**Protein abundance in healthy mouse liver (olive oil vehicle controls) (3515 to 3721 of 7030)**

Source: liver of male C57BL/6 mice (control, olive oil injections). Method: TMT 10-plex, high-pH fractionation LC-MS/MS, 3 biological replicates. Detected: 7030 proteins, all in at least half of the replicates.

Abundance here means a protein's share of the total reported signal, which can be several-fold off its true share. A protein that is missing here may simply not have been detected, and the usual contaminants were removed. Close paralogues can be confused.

symbol,accession,protein,abundance (ppm)
Dars2,Q8BIP0,"Aspartate--tRNA ligase, mitochondrial",58
Ano10,Q8BH79,Anoctamin-10,58
Relch,Q148V7,RAB11-binding protein RELCH,58
Pml,Q60953,Protein PML,58
Nisch,Q80TM9,Nischarin,58
Rbm27,Q5SFM8,RNA-binding protein 27,58
Psmb2,Q9R1P3,Proteasome subunit beta type-2,58
Asap1,Q9QWY8,"Arf-GAP with SH3 domain, ANK repeat and PH domain-containing protein 1",58
Nubpl,Q9CWD8,Iron-sulfur cluster transfer protein NUBPL,58
Akap12,Q9WTQ5,A-kinase anchor protein 12,58
Mrps17,Q9CQE3,Small ribosomal subunit protein uS17m,58
Rbks,Q8R1Q9,Ribokinase,58
Mrpl50,Q8VDT9,Large ribosomal subunit protein mL50,58
RtcA,Q9D7H3,RNA 3'-terminal phosphate cyclase,58
S100a13,P97352,Protein S100-A13,58
Mgat2,Q921V5,"Alpha-1,6-mannosyl-glycoprotein 2-beta-N-acetylglucosaminyltransferase",58
Lemd3,Q9WU40,Inner nuclear membrane protein Man1,58
Pvalb,P32848,Parvalbumin alpha,58
Galnt4,O08832,Polypeptide N-acetylgalactosaminyltransferase 4,58
Ppp4r1,Q8K2V1,Serine/threonine-protein phosphatase 4 regulatory subunit 1,58
Polr1a,O35134,DNA-directed RNA polymerase I subunit RPA1,58
Ppp4c,P97470,Serine/threonine-protein phosphatase 4 catalytic subunit,58
Mrpl53,Q9D1H8,Large ribosomal subunit protein mL53,58
Sc5d,O88822,Lathosterol oxidase,58
Pym1,Q8CHP5,Partner of Y14 and mago,58
Vkorc1l1,Q6TEK5,Vitamin K epoxide reductase complex subunit 1-like protein 1,58
Myo10,F8VQB6,Unconventional myosin-X,57
Pnpla6,Q3TRM4,Patatin-like phospholipase domain-containing protein 6,57
Stx8,O88983,Syntaxin-8,57
Adap2,Q8R2V5,Arf-GAP with dual PH domain-containing protein 2,57
Ube2l3,P68037,Ubiquitin-conjugating enzyme E2 L3,57
Rcn1,Q05186,Reticulocalbin-1,57
Nudt21,Q9CQF3,Cleavage and polyadenylation specificity factor subunit 5,57
Shoc2,O88520,Leucine-rich repeat protein SHOC-2,57
Pex11a,Q9Z211,Peroxisomal membrane protein 11A,57
Rpl29,P47915,Large ribosomal subunit protein eL29,57
Mrpl13,Q9D1P0,Large ribosomal subunit protein uL13m,57
Notch2,O35516,Neurogenic locus notch homolog protein 2,57
Pxmp4,Q9JJW0,Peroxisomal membrane protein 4,57
Rcc1,Q8VE37,Regulator of chromosome condensation,57
Cdk17,Q8K0D0,Cyclin-dependent kinase 17,57
Smarcb1,Q9Z0H3,SWI/SNF-related matrix-associated actin-dependent regulator of chromatin subfamily B member 1,57
Polr2c,P97760,DNA-directed RNA polymerase II subunit RPB3,57
St3gal4,Q91Y74,"CMP-N-acetylneuraminate-beta-galactosamide-alpha-2,3-sialyltransferase 4",57
Dbr1,Q923B1,Lariat debranching enzyme,57
Atg2a,Q6P4T0,Autophagy-related protein 2 homolog A,57
Cpd,O89001,Carboxypeptidase D,57
Stx12,Q9ER00,Syntaxin-12,57
Nfkb1,P25799,Nuclear factor NF-kappa-B p105 subunit,57
Abhd15,Q5F2F2,Protein ABHD15,57
Mrpl16,Q99N93,Large ribosomal subunit protein uL16m,57
Eml3,Q8VC03,Echinoderm microtubule-associated protein-like 3,57
Rnf185,Q91YT2,E3 ubiquitin-protein ligase RNF185,57
Snx17,Q8BVL3,Sorting nexin-17,57
Rbm4b/Rbm4,Q8VE92,RNA-binding protein 4B,57
Abcg5,Q99PE8,ATP-binding cassette sub-family G member 5,57
Exosc5,Q9CRA8,Exosome complex component RRP46,57
Hdac2,P70288,Histone deacetylase 2,57
Tor2a,Q8R1J9,Torsin-2A,57
Reps1,O54916,RalBP1-associated Eps domain-containing protein 1,56
Tstd3,Q9D0B5,Thiosulfate sulfurtransferase/rhodanese-like domain-containing protein 3,56
Crygn,Q8VHL5,Gamma-crystallin N,56
Pcnp,Q6P8I4,PEST proteolytic signal-containing nuclear protein,56
Dusp23,Q6NT99,Dual specificity protein phosphatase 23,56
Add3,Q9QYB5,Gamma-adducin,56
Pdcd6,P12815,Programmed cell death protein 6,56
Rnf14,Q9JI90,E3 ubiquitin-protein ligase RNF14,56
Noc2l,Q9WV70,Nucleolar complex protein 2 homolog,56
Fchsd2,Q3USJ8,F-BAR and double SH3 domains protein 2,56
Pitpnc1,Q8K4R4,Cytoplasmic phosphatidylinositol transfer protein 1,56
Hnrnph2,P70333,Heterogeneous nuclear ribonucleoprotein H2,56
Rcl1,Q9JJT0,RNA 3'-terminal phosphate cyclase-like protein,56
Mapkapk2,P49138,MAP kinase-activated protein kinase 2,56
Nol6,Q8R5K4,Nucleolar protein 6,56
Adnp,Q9Z103,Activity-dependent neuroprotector homeobox protein,56
Dsc2,P55292,Desmocollin-2,56
Dus3l,Q91XI1,tRNA-dihydrouridine(47) synthase [NAD(P)(+)]-like,56
Zfand1,Q8BFR6,AN1-type zinc finger protein 1,56
Aftph,Q80WT5,Aftiphilin,56
Erg28,Q9ERY9,Ergosterol biosynthetic protein 28 homolog,56
Prg4,Q9JM99,Proteoglycan 4,56
Commd6,Q3V4B5,COMM domain-containing protein 6,56
Rad23a,P54726,UV excision repair protein RAD23 homolog A,56
Prkcd,P28867,Protein kinase C delta type,56
Lztfl1,Q9JHQ5,Leucine zipper transcription factor-like protein 1,55
Psmg2,Q9EST4,Proteasome assembly chaperone 2,55
Renbp,P82343,N-acylglucosamine 2-epimerase,55
Prox1,P48437,Prospero homeobox protein 1,55
Kif1c,O35071,Kinesin-like protein KIF1C,55
Jpt2,Q6PGH2,Jupiter microtubule associated homolog 2,55
Trabd,Q99JY4,TraB domain-containing protein,55
Klhdc4,Q921I2,Kelch domain-containing protein 4,55
Trir,Q9D735,Telomerase RNA component interacting RNase,55
Map1s,Q8C052,Microtubule-associated protein 1S,55
Ppih,Q9D868,Peptidyl-prolyl cis-trans isomerase H,55
Vma22,Q8VE99,Vacuolar ATPase assembly protein VMA22,55
Golga1,Q9CW79,Golgin subfamily A member 1,55
Ddx41,Q91VN6,Probable ATP-dependent RNA helicase DDX41,55
Irak4,Q8R4K2,Interleukin-1 receptor-associated kinase 4,55
Mrps18a,Q99N85,Large ribosomal subunit protein mL66,55
Ubqln4,Q99NB8,Ubiquilin-4,55
Atpaf2,Q91YY4,ATP synthase mitochondrial F1 complex assembly factor 2,55
Nt5c,Q9JM14,"5'(3')-deoxyribonucleotidase, cytosolic type",55
Rraga/Rragb,Q80X95,Ras-related GTP-binding protein A,55
Ptpn2,Q06180,Tyrosine-protein phosphatase non-receptor type 2,55
Mcm4,P49717,DNA replication licensing factor MCM4,55
Kras,P32883,GTPase KRas,55
Mical3,Q8CJ19,[F-actin]-monooxygenase MICAL3,55
Ndufs4,Q9CXZ1,"NADH dehydrogenase [ubiquinone] iron-sulfur protein 4, mitochondrial",55
Ptgis,O35074,Prostacyclin synthase,55
Prpf38b,Q80SY5,Pre-mRNA-splicing factor 38B,55
Dnajb9,Q9QYI6,DnaJ homolog subfamily B member 9,55
Bst2,Q8R2Q8,Bone marrow stromal antigen 2,55
Map2k6,P70236,Dual specificity mitogen-activated protein kinase kinase 6,55
Wwc1,Q5SXA9,Protein KIBRA,54
Gtf2e1,Q9D0D5,General transcription factor IIE subunit 1,54
Selenop,P70274,Selenoprotein P,54
Commd1,Q8K4M5,COMM domain-containing protein 1,54
Chmp5,Q9D7S9,Charged multivesicular body protein 5,54
Rnf25,Q9QZR0,E3 ubiquitin-protein ligase RNF25,54
Eipr1,Q8K0G5,EARP and GARP complex-interacting protein 1,54
Chac2,Q9CQG1,Putative glutathione-specific gamma-glutamylcyclotransferase 2,54
Slc25a4,P48962,ADP/ATP translocase 1,54
Dnajb14,Q149L6,DnaJ homolog subfamily B member 14,54
Adgrl2,Q8JZZ7,Adhesion G protein-coupled receptor L2,54
Itgb3,O54890,Integrin beta-3,54
Tlcd1,Q99JT6,TLC domain-containing protein 1,54
Cryzl2,Q3UNZ8,Quinone oxidoreductase-like protein 2,54
Lcat,P16301,Phosphatidylcholine-sterol acyltransferase,54
Ahsa2,Q8N9S3,Activator of 90 kDa heat shock protein ATPase homolog 2,54
Mocs2,Q9Z224,Molybdopterin synthase sulfur carrier subunit,54
Oas1a,P11928,2'-5'-oligoadenylate synthase 1A,54
Apoo,Q9DCZ4,MICOS complex subunit Mic26,54
P4ha1,Q60715,Prolyl 4-hydroxylase subunit alpha-1,54
Nfkb2,Q9WTK5,Nuclear factor NF-kappa-B p100 subunit,54
Pak1ip1,Q9DCE5,p21-activated protein kinase-interacting protein 1,54
Lsm14b,Q8CGC4,Protein LSM14 homolog B,54
Arhgef18,Q6P9R4,Rho guanine nucleotide exchange factor 18,54
Ankmy2,Q3TPE9,Ankyrin repeat and MYND domain-containing protein 2,54
Ssu72,Q9CY97,RNA polymerase II subunit A C-terminal domain phosphatase SSU72,54
Mgst1,Q91VS7,Microsomal glutathione S-transferase 1,54
Basp1,Q91XV3,Brain acid soluble protein 1,54
Ints12,Q9D168,Integrator complex subunit 12,53
Mbnl2,Q8C181,Muscleblind-like protein 2,53
Ralbp1,Q62172,RalA-binding protein 1,53
Slc66a2,Q80XM9,Solute carrier family 66 member 2,53
Usp33,Q8R5K2,Ubiquitin carboxyl-terminal hydrolase 33,53
Arhgap1,Q5FWK3,Rho GTPase-activating protein 1,53
Pycard,Q9EPB4,Apoptosis-associated speck-like protein containing a CARD,53
Ergic2,Q9CR89,Endoplasmic reticulum-Golgi intermediate compartment protein 2,53
Ap1s1,P61967,AP-1 complex subunit sigma-1A,53
Arl6ip1,Q9JKW0,ADP-ribosylation factor-like protein 6-interacting protein 1,53
Myo1f,P70248,Unconventional myosin-If,53
Nup62,Q63850,Nuclear pore glycoprotein p62,53
Pcif1,P59114,mRNA (2'-O-methyladenosine-N(6)-)-methyltransferase,53
Znf326,O88291,DBIRD complex subunit ZNF326,53
Acp5,Q05117,Tartrate-resistant acid phosphatase type 5,53
Fcgrt,Q61559,IgG receptor FcRn large subunit p51,53
Ier3ip1,Q9CR20,Immediate early response 3-interacting protein 1,53
Abhd2,Q9QXM0,Monoacylglycerol lipase ABHD2,53
Myo1g,Q5SUA5,Unconventional myosin-Ig,53
Foxred1,Q3TQB2,FAD-dependent oxidoreductase domain-containing protein 1,53
Retreg2,Q6NS82,Reticulophagy regulator 2,53
Cfdp1,O88271,Craniofacial development protein 1,53
Lemd2,Q6DVA0,LEM domain-containing protein 2,53
Diablo,Q9JIQ3,Diablo IAP-binding mitochondrial protein,53
Serpine2,Q07235,Glia-derived nexin,53
B4galt1,P15535,"Beta-1,4-galactosyltransferase 1",53
Tmem177,Q8BPE4,Transmembrane protein 177,53
Arrb2,Q91YI4,Beta-arrestin-2,53
Kpna1,Q60960,Importin subunit alpha-5,53
Mrps2,Q924T2,Small ribosomal subunit protein uS2m,53
Rab35,Q6PHN9,Ras-related protein Rab-35,53
Grcc10,O35127,Protein C10,53
Agmo,Q8BS35,Alkylglycerol monooxygenase,53
Polb,Q8K409,DNA polymerase beta,53
Strbp,Q91WM1,Spermatid perinuclear RNA-binding protein,53
Tmem106b,Q80X71,Transmembrane protein 106B,53
Otud7b,B2RUR8,OTU domain-containing protein 7B,53
Rab4a,P56371,Ras-related protein Rab-4A,52
Hk2,O08528,Hexokinase-2,52
Ibtk,Q6ZPR6,Inhibitor of Bruton tyrosine kinase,52
Polr2h,Q923G2,"DNA-directed RNA polymerases I, II, and III subunit RPABC3",52
Tmem43,Q9DBS1,Transmembrane protein 43,52
Ppp4r2,Q0VGB7,Serine/threonine-protein phosphatase 4 regulatory subunit 2,52
Kif13a,Q9EQW7,Kinesin-like protein KIF13A,52
Mrps16,Q9CPX7,Small ribosomal subunit protein bS16m,52
Arglu1,Q3UL36,Arginine and glutamate-rich protein 1,52
Dhx8,A2A4P0,ATP-dependent RNA helicase DHX8,52
Mrpl48,Q8JZS9,Large ribosomal subunit protein mL48,52
Sdr39u1,Q5M8N4,Epimerase family protein SDR39U1,52
Pkp4,Q68FH0,Plakophilin-4,52
Vps52,Q8C754,Vacuolar protein sorting-associated protein 52 homolog,52
Gosr1,O88630,Golgi SNAP receptor complex member 1,52
Sh3d19,Q91X43,SH3 domain-containing protein 19,52
Anks1a,P59672,Ankyrin repeat and SAM domain-containing protein 1A,52
Rnf20,Q5DTM8,E3 ubiquitin-protein ligase BRE1A,52
Ighg1,P01868,Ig gamma-1 chain C region secreted form,52
Trmt1,Q3TX08,tRNA (guanine(26)-N(2))-dimethyltransferase,52
Slc25a24,Q8BMD8,Mitochondrial adenyl nucleotide antiporter SLC25A24,52
Map3k4,O08648,Mitogen-activated protein kinase kinase kinase 4,52
S100a10,P08207,Protein S100-A10,52
Ptbp3,Q8BHD7,Polypyrimidine tract-binding protein 3,52
Mrpl17,Q9D8P4,Large ribosomal subunit protein bL17m,52
Sra1,Q80VJ2,Steroid receptor RNA activator 1,52
Itga8,A2ARA8,Integrin alpha-8,52
Actn2,Q9JI91,Alpha-actinin-2,52